== Slc25a38 (Mitochondrial glycine transporter), Mus musculus ==

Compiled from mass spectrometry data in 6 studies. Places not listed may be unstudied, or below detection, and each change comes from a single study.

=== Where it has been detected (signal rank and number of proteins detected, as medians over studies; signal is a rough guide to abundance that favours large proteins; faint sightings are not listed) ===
  urine — rank 950 of 2000 (1 study)

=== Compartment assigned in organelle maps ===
  mitochondrion — liver

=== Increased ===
  Compound 27 Elovl1 inhibitor (7 days) vs vehicle, in membrane fraction of bone marrow cells from INR leukemic mice co-cultured with bone marrow endothelial cells: 1.7x (n=3)
  CYLD-deficient vs wild-type, day 4 of reprogramming, in mouse embryonic fibroblasts and early iPSC colonies during reprogramming with Yamanaka factors: 2.4x (n=3)

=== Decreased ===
  CDAHFD vs regular chow, in liver of mice: 1.5x (n=6)

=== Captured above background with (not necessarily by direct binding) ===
  Anxa1-Cre APEX2 pull-down vs Cre-negative control, Lrrk2 G2019S vehicle, in streptavidin pull-downs of APEX2-biotinylated proteins from the striatum of adult mice with Anxa1-Cre-targeted dopamine axons: quantified only in G2019S vehicle (n=3)